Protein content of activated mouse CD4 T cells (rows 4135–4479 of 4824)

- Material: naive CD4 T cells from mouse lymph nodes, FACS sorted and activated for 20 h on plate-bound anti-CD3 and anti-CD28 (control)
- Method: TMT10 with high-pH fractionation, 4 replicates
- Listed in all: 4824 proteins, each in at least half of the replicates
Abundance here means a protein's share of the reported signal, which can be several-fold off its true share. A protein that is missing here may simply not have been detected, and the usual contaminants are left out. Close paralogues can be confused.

4135. Trmo (tRNA (adenine(37)-N6)-methyltransferase)  34 ppm
4136. Nprl3 (GATOR1 complex protein NPRL3)  34 ppm
4137. Mrps25 (Small ribosomal subunit protein mS25)  34 ppm
4138. Glul (Glutamine synthetase)  34 ppm
4139. Traf6 (TNF receptor-associated factor 6)  34 ppm
4140. Preb (Guanine nucleotide-exchange factor SEC12)  34 ppm
4141. Lin37 (Protein lin-37 homolog)  34 ppm
4142. Cir1 (Corepressor interacting with RBPJ 1)  34 ppm
4143. Daglb (Diacylglycerol lipase-beta)  34 ppm
4144. Pcmtd2 (Protein-L-isoaspartate O-methyltransferase domain-containing protein 2)  34 ppm
4145. Prrc1 (Protein PRRC1)  34 ppm
4146. Lpxn (Leupaxin)  34 ppm
4147. Mcm8 (DNA helicase MCM8)  34 ppm
4148. Pecr (Peroxisomal trans-2-enoyl-CoA reductase)  34 ppm
4149. Parp8 (Protein mono-ADP-ribosyltransferase PARP8)  34 ppm
4150. Eif2ak4 (eIF-2-alpha kinase GCN2)  33 ppm
4151. Gmeb1 (Glucocorticoid modulatory element-binding protein 1)  33 ppm
4152. Zfp36l2 (mRNA decay activator protein ZFP36L2)  33 ppm
4153. Coil (Coilin)  33 ppm
4154. Fam3c (Protein FAM3C)  33 ppm
4155. Nr4a3 (Nuclear receptor subfamily 4 group A member 3)  33 ppm
4156. Tnrc6b (Trinucleotide repeat-containing gene 6B protein)  33 ppm
4157. Sec14l1 (SEC14-like protein 1)  33 ppm
4158. Ckap2 (Cytoskeleton-associated protein 2)  33 ppm
4159. Tbc1d13 (TBC1 domain family member 13)  33 ppm
4160. Msl2 (E3 ubiquitin-protein ligase MSL2)  33 ppm
4161. Mob1a/Mob1b (MOB kinase activator 1A)  33 ppm
4162. Neurl4 (Neuralized-like protein 4)  33 ppm
4163. Hdac6 (Protein deacetylase HDAC6)  33 ppm
4164. Gtpbp3 (5-taurinomethyluridine-[tRNA] synthase subunit GTPB3, mitochondrial)  33 ppm
4165. Rcc1l (RCC1-like G exchanging factor-like protein)  33 ppm
4166. Tusc3 (Dolichyl-diphosphooligosaccharide--protein glycosyltransferase subunit TUSC3)  33 ppm
4167. Dennd1a (DENN domain-containing protein 1A)  33 ppm
4168. Tex30 (Testis-expressed protein 30)  33 ppm
4169. Dnph1 (5-hydroxymethyl-dUMP N-hydrolase)  33 ppm
4170. Trip13 (Pachytene checkpoint protein 2 homolog)  33 ppm
4171. Crot (Peroxisomal carnitine O-octanoyltransferase)  33 ppm
4172. Gemin7 (Gem-associated protein 7)  33 ppm
4173. Cdadc1 (Cytidine and dCMP deaminase domain-containing protein 1)  33 ppm
4174. Rps6kb1 (Ribosomal protein S6 kinase beta-1)  33 ppm
4175. Flad1 (FAD synthase)  33 ppm
4176. Peak1 (Inactive tyrosine-protein kinase PEAK1)  33 ppm
4177. Kctd12 (BTB/POZ domain-containing protein KCTD12)  33 ppm
4178. Med20 (Mediator of RNA polymerase II transcription subunit 20)  33 ppm
4179. Galnt4 (Polypeptide N-acetylgalactosaminyltransferase 4)  33 ppm
4180. Mrpl3 (Large ribosomal subunit protein uL3m)  32 ppm
4181. Atf7 (Cyclic AMP-dependent transcription factor ATF-7)  32 ppm
4182. Ndrg1 (Protein NDRG1)  32 ppm
4183. Prkaca (cAMP-dependent protein kinase catalytic subunit alpha)  32 ppm
4184. Uvssa (UV-stimulated scaffold protein A)  32 ppm
4185. Plaur (Urokinase plasminogen activator surface receptor)  32 ppm
4186. Epsti1 (Epithelial-stromal interaction protein 1)  32 ppm
4187. Txndc9 (Thioredoxin domain-containing protein 9)  32 ppm
4188. Atg16l2 (Protein Atg16l2)  32 ppm
4189. Znf280c (Zinc finger protein 280C)  32 ppm
4190. Mfap1 (Microfibrillar-associated protein 1)  32 ppm
4191. Atp8a1 (Phospholipid-transporting ATPase IA)  32 ppm
4192. Ext2 (Exostosin-2)  32 ppm
4193. Alkbh6 (Probable RNA/DNA demethylase ALKBH6)  32 ppm
4194. Ankmy2 (Ankyrin repeat and MYND domain-containing protein 2)  32 ppm
4195. Chst12 (Carbohydrate sulfotransferase 12)  32 ppm
4196. rp9 (Retinitis pigmentosa 9 protein homolog)  32 ppm
4197. Tent4a (Terminal nucleotidyltransferase 4A)  32 ppm
4198. Cr1l (Complement component receptor 1-like protein)  32 ppm
4199. Lyst (Lysosomal-trafficking regulator)  32 ppm
4200. Ncoa1 (Nuclear receptor coactivator 1)  32 ppm
4201. Igfbp2 (Insulin-like growth factor-binding protein 2)  32 ppm
4202. Tor1aip2 (Torsin-1A-interacting protein 2)  32 ppm
4203. Phykpl (5-phosphohydroxy-L-lysine phospho-lyase)  32 ppm
4204. Zfand2b (AN1-type zinc finger protein 2B)  32 ppm
4205. Ptpn22 (Tyrosine-protein phosphatase non-receptor type 22)  32 ppm
4206. Znhit3 (Zinc finger HIT domain-containing protein 3)  32 ppm
4207. Dcun1d2 (DCN1-like protein 2)  32 ppm
4208. Arl2bp (ADP-ribosylation factor-like protein 2-binding protein)  32 ppm
4209. L3mbtl2 (Lethal(3)malignant brain tumor-like protein 2)  31 ppm
4210. Casp2 (Caspase-2)  31 ppm
4211. Tbc1d7 (TBC1 domain family member 7)  31 ppm
4212. Nabp1/Nabp2 (SOSS complex subunit B2)  31 ppm
4213. Rp2 (Protein XRP2)  31 ppm
4214. Phf12 (PHD finger protein 12)  31 ppm
4215. Tfe3 (Transcription factor E3)  31 ppm
4216. Eapp (E2F-associated phosphoprotein)  31 ppm
4217. Osbpl5 (Oxysterol-binding protein-related protein 5)  31 ppm
4218. Usf2 (Upstream stimulatory factor 2)  31 ppm
4219. Tgfbrap1 (Transforming growth factor-beta receptor-associated protein 1)  31 ppm
4220. Adcy7 (Adenylate cyclase type 7)  31 ppm
4221. Gosr2 (Golgi SNAP receptor complex member 2)  31 ppm
4222. Snrnp48 (U11/U12 small nuclear ribonucleoprotein 48 kDa protein)  31 ppm
4223. Heatr5a (HEAT repeat-containing protein 5A)  31 ppm
4224. Extl3 (Exostosin-like 3)  31 ppm
4225. Gpat4 (Glycerol-3-phosphate acyltransferase 4)  31 ppm
4226. Wdr41 (WD repeat-containing protein 41)  31 ppm
4227. Ap5z1 (AP-5 complex subunit zeta-1)  31 ppm
4228. Pnpla6 (Patatin-like phospholipase domain-containing protein 6)  31 ppm
4229. Cep78 (Centrosomal protein of 78 kDa)  31 ppm
4230. Hook2 (Protein Hook homolog 2)  31 ppm
4231. Endov (Endonuclease V)  30 ppm
4232. Apex2 (DNA-(apurinic or apyrimidinic site) endonuclease 2)  30 ppm
4233. Nsun6 (tRNA (cytosine(72)-C(5))-methyltransferase NSUN6)  30 ppm
4234. Tyw1 (S-adenosyl-L-methionine-dependent tRNA 4-demethylwyosine synthase TYW1)  30 ppm
4235. Kif13a (Kinesin-like protein KIF13A)  30 ppm
4236. Ggh (Gamma-glutamyl hydrolase)  30 ppm
4237. Dus4l (tRNA-dihydrouridine(20a/20b) synthase [NAD(P)+]-like)  30 ppm
4238. Zmiz2 (Zinc finger MIZ domain-containing protein 2)  30 ppm
4239. Chfr (E3 ubiquitin-protein ligase CHFR)  30 ppm
4240. Airim (AFG2-interacting ribosome maturation factor)  30 ppm
4241. Shq1 (Protein SHQ1 homolog)  30 ppm
4242. Zfyve26 (Zinc finger FYVE domain-containing protein 26)  30 ppm
4243. Nckipsd (NCK-interacting protein with SH3 domain)  30 ppm
4244. Slc33a1 (Acetyl-coenzyme A transporter 1)  30 ppm
4245. Gpx1 (Glutathione peroxidase 1)  30 ppm
4246. Mrpl55 (Large ribosomal subunit protein mL55)  30 ppm
4247. Rwdd1 (RWD domain-containing protein 1)  30 ppm
4248. Gnaq (Guanine nucleotide-binding protein G(q) subunit alpha)  30 ppm
4249. Lsm10 (U7 snRNA-associated Sm-like protein LSm10)  30 ppm
4250. Ostf1 (Osteoclast-stimulating factor 1)  30 ppm
4251. Dguok (Deoxyguanosine kinase, mitochondrial)  30 ppm
4252. Srek1 (Splicing regulatory glutamine/lysine-rich protein 1)  30 ppm
4253. Hddc2 (5'-deoxynucleotidase HDDC2)  30 ppm
4254. Cd44 (CD44 antigen)  30 ppm
4255. Cep162 (Centrosomal protein of 162 kDa)  30 ppm
4256. Dnajc15 (DnaJ homolog subfamily C member 15)  30 ppm
4257. Arhgap12 (Rho GTPase-activating protein 12)  30 ppm
4258. Atl2 (Atlastin-2)  29 ppm
4259. Esd (S-formylglutathione hydrolase)  29 ppm
4260. Q8VE95 (UPF0598 protein C8orf82 homolog)  29 ppm
4261. Yod1 (Ubiquitin thioesterase OTU1)  29 ppm
4262. Samsn1 (SAM domain-containing protein SAMSN-1)  29 ppm
4263. Armc5 (Armadillo repeat-containing protein 5)  29 ppm
4264. Med13 (Mediator of RNA polymerase II transcription subunit 13)  29 ppm
4265. Ogg1 (N-glycosylase/DNA lyase)  29 ppm
4266. Dcaf10 (DDB1- and CUL4-associated factor 10)  29 ppm
4267. Dusp12 (Dual specificity protein phosphatase 12)  29 ppm
4268. Mmachc (Cyanocobalamin reductase / alkylcobalamin dealkylase)  29 ppm
4269. Ccnl2 (Cyclin-L2)  29 ppm
4270. Irf9 (Interferon regulatory factor 9)  29 ppm
4271. Tmem186 (Transmembrane protein 186)  29 ppm
4272. Pdlim7 (PDZ and LIM domain protein 7)  29 ppm
4273. Ttc1 (Tetratricopeptide repeat protein 1)  29 ppm
4274. Alms1 (Centrosome-associated protein ALMS1)  29 ppm
4275. Nudcd2 (NudC domain-containing protein 2)  29 ppm
4276. Cdk12 (Cyclin-dependent kinase 12)  29 ppm
4277. Ogfod1 (Prolyl 3-hydroxylase OGFOD1)  29 ppm
4278. Dtd2 (D-aminoacyl-tRNA deacylase 2)  29 ppm
4279. Pias2 (E3 SUMO-protein ligase PIAS2)  29 ppm
4280. Slc1a4 (Neutral amino acid transporter A)  29 ppm
4281. Soat1 (Sterol O-acyltransferase 1)  29 ppm
4282. Gclm (Glutamate--cysteine ligase regulatory subunit)  29 ppm
4283. Mrpl1 (Large ribosomal subunit protein uL1m)  29 ppm
4284. Tnip2 (TNFAIP3-interacting protein 2)  29 ppm
4285. Ube2f (NEDD8-conjugating enzyme UBE2F)  29 ppm
4286. Xylt2 (Xylosyltransferase 2)  29 ppm
4287. Commd2 (COMM domain-containing protein 2)  29 ppm
4288. Zer1 (Protein zer-1 homolog)  29 ppm
4289. Chaf1a (Chromatin assembly factor 1 subunit A)  29 ppm
4290. Ssh2 (Protein phosphatase Slingshot homolog 2)  29 ppm
4291. Msantd4 (Myb/SANT-like DNA-binding domain-containing protein 4)  28 ppm
4292. Bpnt2 (Golgi-resident adenosine 3',5'-bisphosphate 3'-phosphatase)  28 ppm
4293. Rnaseh2c (Ribonuclease H2 subunit C)  28 ppm
4294. Slc29a3 (Equilibrative nucleoside transporter 3)  28 ppm
4295. Nfkbid (NF-kappa-B inhibitor delta)  28 ppm
4296. Tapt1 (Transmembrane anterior posterior transformation protein 1)  28 ppm
4297. Gabpb2 (GA-binding protein subunit beta-2)  28 ppm
4298. Tada1 (Transcriptional adapter 1)  28 ppm
4299. Creg1 (Protein CREG1)  28 ppm
4300. Rnf123 (E3 ubiquitin-protein ligase RNF123)  28 ppm
4301. Pitpnc1 (Cytoplasmic phosphatidylinositol transfer protein 1)  28 ppm
4302. Krit1 (Krev interaction trapped protein 1)  28 ppm
4303. Camkk2 (Calcium/calmodulin-dependent protein kinase kinase 2)  28 ppm
4304. Arl14ep (ARL14 effector protein)  28 ppm
4305. Hacl1 (2-hydroxyacyl-CoA lyase 1)  28 ppm
4306. Phf20 (PHD finger protein 20)  28 ppm
4307. Fli1 (Friend leukemia integration 1 transcription factor)  28 ppm
4308. Luzp1 (Leucine zipper protein 1)  28 ppm
4309. Cfap97 (Cilia- and flagella-associated protein 97)  28 ppm
4310. Crk (Adapter molecule crk)  28 ppm
4311. Stk25 (Serine/threonine-protein kinase 25)  28 ppm
4312. Fn3krp (Ketosamine-3-kinase)  28 ppm
4313. Ldb1 (LIM domain-binding protein 1)  28 ppm
4314. Slc12a4 (Solute carrier family 12 member 4)  28 ppm
4315. Rfxap (Regulatory factor X-associated protein)  28 ppm
4316. Csnk1g3/Csnk1g2 (Casein kinase I isoform gamma-3)  28 ppm
4317. Asxl2 (Putative Polycomb group protein ASXL2)  28 ppm
4318. Comtd1 (Catechol O-methyltransferase domain-containing protein 1)  28 ppm
4319. Edrf1 (Erythroid differentiation-related factor 1)  28 ppm
4320. Foxn3 (Forkhead box protein N3)  28 ppm
4321. Phlda3 (Pleckstrin homology-like domain family A member 3)  28 ppm
4322. Fbxl8 (F-box/LRR-repeat protein 8)  27 ppm
4323. Eeig1 (Early estrogen-induced gene 1 protein)  27 ppm
4324. Smcr8 (Guanine nucleotide exchange protein SMCR8)  27 ppm
4325. Erf (ETS domain-containing transcription factor ERF)  27 ppm
4326. Ggact (Gamma-glutamylaminecyclotransferase)  27 ppm
4327. Ascc1 (Activating signal cointegrator 1 complex subunit 1)  27 ppm
4328. Scarb2 (Lysosome membrane protein 2)  27 ppm
4329. Ncoa2 (Nuclear receptor coactivator 2)  27 ppm
4330. Tp53rkb (EKC/KEOPS complex subunit Tp53rkb)  27 ppm
4331. Mrpl17 (Large ribosomal subunit protein bL17m)  27 ppm
4332. Rttn (Rotatin)  27 ppm
4333. Naxd (ATP-dependent (S)-NAD(P)H-hydrate dehydratase)  27 ppm
4334. Camsap1 (Calmodulin-regulated spectrin-associated protein 1)  27 ppm
4335. Chid1 (Chitinase domain-containing protein 1)  27 ppm
4336. Rad54l (DNA repair and recombination protein RAD54-like)  27 ppm
4337. Poli (DNA polymerase iota)  27 ppm
4338. Fnip1 (Folliculin-interacting protein 1)  27 ppm
4339. Ubl7 (Ubiquitin-like protein 7)  27 ppm
4340. Icam1 (Intercellular adhesion molecule 1)  27 ppm
4341. Sap30l (Histone deacetylase complex subunit SAP30L)  27 ppm
4342. Snapc1 (snRNA-activating protein complex subunit 1)  27 ppm
4343. Nsmce3 (Non-structural maintenance of chromosomes element 3 homolog)  27 ppm
4344. Pacc1 (Proton-activated chloride channel)  27 ppm
4345. Oas1a (2'-5'-oligoadenylate synthase 1A)  27 ppm
4346. Tmem41a (Transmembrane protein 41A)  27 ppm
4347. Ubr7 (Putative E3 ubiquitin-protein ligase UBR7)  27 ppm
4348. Alkbh4 (Alpha-ketoglutarate-dependent dioxygenase alkB homolog 4)  27 ppm
4349. Flvcr1 (Choline/ethanolamine transporter FLVCR1)  27 ppm
4350. Dhrsx (Polyprenol dehydrogenase)  27 ppm
4351. Tgfb1 (Transforming growth factor beta-1 proprotein)  27 ppm
4352. Zc3h3 (Zinc finger CCCH domain-containing protein 3)  26 ppm
4353. Flywch1 (FLYWCH-type zinc finger-containing protein 1)  26 ppm
4354. Fcho1 (F-BAR domain only protein 1)  26 ppm
4355. Mdm1 (Nuclear protein MDM1)  26 ppm
4356. Casp7 (Caspase-7)  26 ppm
4357. Lsm12 (Protein LSM12)  26 ppm
4358. Gstt2 (Glutathione S-transferase theta-2)  26 ppm
4359. Npc1 (NPC intracellular cholesterol transporter 1)  26 ppm
4360. Sord (Sorbitol dehydrogenase)  26 ppm
4361. Cops7b (COP9 signalosome complex subunit 7b)  26 ppm
4362. Gosr1 (Golgi SNAP receptor complex member 1)  26 ppm
4363. Nrde2 (Nuclear exosome regulator NRDE2)  26 ppm
4364. Rragc/Rragd (Ras-related GTP-binding protein C)  26 ppm
4365. Sac3d1 (SAC3 domain-containing protein 1)  26 ppm
4366. Gtf2a2 (Transcription initiation factor IIA subunit 2)  26 ppm
4367. Arfip2 (Arfaptin-2)  26 ppm
4368. Mmab (Corrinoid adenosyltransferase MMAB)  26 ppm
4369. Calm1 (Calmodulin)  26 ppm
4370. Rabepk (Rab9 effector protein with kelch motifs)  26 ppm
4371. Hsd17b7 (3-keto-steroid reductase/17-beta-hydroxysteroid dehydrogenase 7)  26 ppm
4372. Gpam (Glycerol-3-phosphate acyltransferase 1, mitochondrial)  26 ppm
4373. Mysm1 (Deubiquitinase MYSM1)  26 ppm
4374. Ubn1 (Ubinuclein-1)  26 ppm
4375. Mrpl16 (Large ribosomal subunit protein uL16m)  26 ppm
4376. Rassf1 (Ras association domain-containing protein 1)  26 ppm
4377. Cnot6l (CCR4-NOT transcription complex subunit 6-like)  26 ppm
4378. Prxl2a (Peroxiredoxin-like 2A)  25 ppm
4379. Arv1 (Protein ARV1)  25 ppm
4380. Epg5 (Ectopic P granules protein 5 homolog)  25 ppm
4381. Ccna2 (Cyclin-A2)  25 ppm
4382. Sh3bp5l (SH3 domain-binding protein 5-like)  25 ppm
4383. Asb6 (Ankyrin repeat and SOCS box protein 6)  25 ppm
4384. Ucp2 (Dicarboxylate carrier UCP2)  25 ppm
4385. Mrm1 (rRNA methyltransferase 1, mitochondrial)  25 ppm
4386. Micu1 (Calcium uptake protein 1, mitochondrial)  25 ppm
4387. Pnpla2 (Patatin-like phospholipase domain-containing protein 2)  25 ppm
4388. Abcd3 (ATP-binding cassette sub-family D member 3)  25 ppm
4389. Ei24 (Etoposide-induced protein 2.4)  25 ppm
4390. Q8BGC1 (UPF0489 protein C5orf22 homolog)  25 ppm
4391. Polr3f (DNA-directed RNA polymerase III subunit RPC6)  25 ppm
4392. Klc3 (Kinesin light chain 3)  25 ppm
4393. Chd6 (Chromodomain-helicase-DNA-binding protein 6)  25 ppm
4394. Ltb (Lymphotoxin-beta)  25 ppm
4395. Ckap4 (Cytoskeleton-associated protein 4)  25 ppm
4396. Nucks1 (Nuclear ubiquitous casein and cyclin-dependent kinase substrate 1)  25 ppm
4397. Slc25a25 (Mitochondrial adenyl nucleotide antiporter SLC25A25)  25 ppm
4398. Pla2g15 (Lysosomal phospholipase A and acyltransferase)  25 ppm
4399. Bard1 (BRCA1-associated RING domain protein 1)  25 ppm
4400. Znf143 (Zinc finger protein 143)  25 ppm
4401. Mtif2 (Translation initiation factor IF-2, mitochondrial)  25 ppm
4402. Wdr81 (WD repeat-containing protein 81)  24 ppm
4403. Atg4b (Cysteine protease ATG4B)  24 ppm
4404. Man2b2 (Epididymis-specific alpha-mannosidase)  24 ppm
4405. Mapk7 (Mitogen-activated protein kinase 7)  24 ppm
4406. Sec61b (Protein transport protein Sec61 subunit beta)  24 ppm
4407. Ric8b (Chaperone Ric-8B)  24 ppm
4408. Prmt9 (Protein arginine N-methyltransferase 9)  24 ppm
4409. Eef2k (Eukaryotic elongation factor 2 kinase)  24 ppm
4410. Tgfbr3 (Transforming growth factor beta receptor type 3)  24 ppm
4411. Tram2 (Translocating chain-associated membrane protein 2)  24 ppm
4412. Slc35f6 (Solute carrier family 35 member F6)  24 ppm
4413. Shpk (Sedoheptulokinase)  24 ppm
4414. Rpp25l (Ribonuclease P protein subunit p25-like protein)  24 ppm
4415. Hsf1 (Heat shock factor protein 1)  24 ppm
4416. Pdp1 ([Pyruvate dehydrogenase [acetyl-transferring]]-phosphatase 1, mitochondrial)  24 ppm
4417. Rnf8 (E3 ubiquitin-protein ligase RNF8)  24 ppm
4418. Chd9 (Chromodomain-helicase-DNA-binding protein 9)  24 ppm
4419. Prelid3b (PRELI domain containing protein 3B)  24 ppm
4420. Sri (Sorcin)  24 ppm
4421. Ctsz (Cathepsin Z)  24 ppm
4422. Lrrc41 (Leucine-rich repeat-containing protein 41)  24 ppm
4423. Gtse1 (G2 and S phase-expressed protein 1)  24 ppm
4424. Sirt5 (NAD-dependent protein deacylase sirtuin-5, mitochondrial)  24 ppm
4425. Mtm1 (Myotubularin)  24 ppm
4426. Ccdc90b (Coiled-coil domain-containing protein 90B, mitochondrial)  24 ppm
4427. Ppm1d (Protein phosphatase 1D)  24 ppm
4428. Ubxn2b (UBX domain-containing protein 2B)  24 ppm
4429. Sephs1 (Selenide, water dikinase 1)  24 ppm
4430. Glipr1 (Glioma pathogenesis-related protein 1)  24 ppm
4431. Gxylt1 (Glucoside xylosyltransferase 1)  24 ppm
4432. Spin4 (Spindlin-4)  24 ppm
4433. Zbp1 (Z-DNA-binding protein 1)  24 ppm
4434. Znf518a (Zinc finger protein 518A)  24 ppm
4435. Aptx (Aprataxin)  24 ppm
4436. Rchy1 (RING finger and CHY zinc finger domain-containing protein 1)  24 ppm
4437. Q9CYI0 (Protein Njmu-R1)  24 ppm
4438. Mtbp (Mdm2-binding protein)  24 ppm
4439. Hycc1 (Hyccin)  24 ppm
4440. Retreg2 (Reticulophagy regulator 2)  24 ppm
4441. Mrpl46 (Large ribosomal subunit protein mL46)  24 ppm
4442. R3hcc1l (Coiled-coil domain-containing protein R3HCC1L)  24 ppm
4443. Cmc2 (COX assembly mitochondrial protein 2 homolog)  24 ppm
4444. Cep152 (Centrosomal protein of 152 kDa)  24 ppm
4445. Rrp36 (Ribosomal RNA processing protein 36 homolog)  24 ppm
4446. Cpped1 (Serine/threonine-protein phosphatase CPPED1)  24 ppm
4447. Trmt10a (tRNA methyltransferase 10 homolog A)  23 ppm
4448. Pag1 (Phosphoprotein associated with glycosphingolipid-enriched microdomains 1)  23 ppm
4449. Klhdc10 (Kelch domain-containing protein 10)  23 ppm
4450. Rasa2 (Ras GTPase-activating protein 2)  23 ppm
4451. Glb1 (Beta-galactosidase)  23 ppm
4452. Cdc27 (Cell division cycle protein 27 homolog)  23 ppm
4453. Fam177a1 (Protein FAM177A1)  23 ppm
4454. Racgap1 (Rac GTPase-activating protein 1)  23 ppm
4455. Haus3 (HAUS augmin-like complex subunit 3)  23 ppm
4456. Coq4 (Ubiquinone biosynthesis protein COQ4 homolog, mitochondrial)  23 ppm
4457. Sprtn (DNA-dependent metalloprotease SPRTN)  23 ppm
4458. Cog1 (Conserved oligomeric Golgi complex subunit 1)  23 ppm
4459. Tbc1d9b (TBC1 domain family member 9B)  23 ppm
4460. Tefm (Transcription elongation factor, mitochondrial)  23 ppm
4461. Tmem38b (Trimeric intracellular cation channel type B)  23 ppm
4462. Myt1l/St18 (Myelin transcription factor 1-like protein)  23 ppm
4463. Cep131 (Centrosomal protein of 131 kDa)  23 ppm
4464. Egr2 (E3 SUMO-protein ligase EGR2)  23 ppm
4465. Ntpcr (Cancer-related nucleoside-triphosphatase homolog)  23 ppm
4466. Avl9 (Late secretory pathway protein AVL9 homolog)  23 ppm
4467. Pclo (Protein piccolo)  23 ppm
4468. Tnk2 (Activated CDC42 kinase 1)  23 ppm
4469. Yif1b (Protein YIF1B)  23 ppm
4470. Traf3ip1 (TRAF3-interacting protein 1)  23 ppm
4471. Rnf114 (E3 ubiquitin-protein ligase RNF114)  23 ppm
4472. Mms22l (Protein MMS22-like)  23 ppm
4473. Ndufa2 (NADH dehydrogenase [ubiquinone] 1 alpha subcomplex subunit 2)  23 ppm
4474. Nanp (N-acylneuraminate-9-phosphatase)  23 ppm
4475. Cenpi (Centromere protein I)  23 ppm
4476. Rnf34 (E3 ubiquitin-protein ligase RNF34)  22 ppm
4477. Atp11a (Phospholipid-transporting ATPase IH)  22 ppm
4478. Rgl2 (Ral guanine nucleotide dissociation stimulator-like 2)  22 ppm
4479. Myc (Myc proto-oncogene protein)  22 ppm